Bos taurus APOH Beta-2-glycoprotein 1

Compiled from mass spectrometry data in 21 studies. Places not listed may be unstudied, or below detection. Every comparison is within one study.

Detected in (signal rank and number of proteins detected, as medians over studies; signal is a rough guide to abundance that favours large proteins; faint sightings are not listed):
* blood serum; #31 of 400 (1 study)
* blood plasma; #52 of 220 (2 studies, 47 to 58)
* vitreous humor; #140 of 1200 (1 study)
* kefir (microbial community with Bos taurus); #90 of 390 (1 study)
* yogurt (microbial community with Bos taurus); #110 of 580 (1 study)
* corpus luteum; #200 of 1700 (1 study)
* milk; #120 of 410 (2 studies, 70 to 180)
* sour cream (microbial community with Bos taurus); #130 of 400 (1 study)
* cottage cheese (microbial community with Bos taurus); #180 of 700 (1 study)
* milk (Bos mutus with Bos taurus); #130 of 410 (1 study)
* Brie cheese (microbial community with Bos taurus); #340 of 1400 (1 study)
* testis; #710 of 4400 (1 study)
* anterior pituitary; #680 of 3800 (1 study)
* peripheral blood lymphocytes; #780 of 1900 (1 study)
* skeletal muscle; #560 of 940 (1 study)
* rumen epithelium; #1100 of 3000 (1 study)
* kidney; #2100 of 5200 (1 study)
* cumulus cells; #1300 of 2100 (1 study)
* arcuate nucleus; #2500 of 4300 (1 study)

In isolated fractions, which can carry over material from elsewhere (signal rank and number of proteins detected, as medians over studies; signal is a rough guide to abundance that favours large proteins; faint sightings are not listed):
* blood serum, filter-retained particles; #39 of 1100 (1 study)
* fetal bovine serum, small extracellular vesicles; #54 of 800 (1 study)
* milk, extracellular vesicles; #58 of 490 (1 study)
* ovarian medulla, decellularized extracellular matrix; #130 of 2200 (1 study)
* heart, mitochondria; #200 of 3500 (1 study)
* endometrium, decellularized extracellular matrix; #160 of 1900 (1 study)
* infant formula, extracellular vesicles; #92 of 480 (1 study)
* ovarian cortex, decellularized extracellular matrix; #280 of 1900 (1 study)
* oviduct, decellularized extracellular matrix; #360 of 2500 (1 study)

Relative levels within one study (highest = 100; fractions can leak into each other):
* ovarian medulla decellularized extracellular matrix 100, endometrium decellularized extracellular matrix 62, ovarian cortex decellularized extracellular matrix 33, oviduct decellularized extracellular matrix 25

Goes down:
* estrous cycle day 8-12 vs day 5-7 [corpus luteum of German Fleckvieh dairy cows]: 1.6× (n=8)
* heat inactivation after EV depletion vs heat inactivation before EV depletion [small extracellular vesicles isolated by ultracentrifugation from foetal bovine serum]: 3.4× (n=3)

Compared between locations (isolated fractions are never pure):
* endometrium vs oviduct [Bos taurus decellularized extracellular matrix]: 2.5× higher (n=10)
* ovarian cortex vs ovarian medulla [Bos taurus decellularized extracellular matrix]: 2.9× lower (n=10)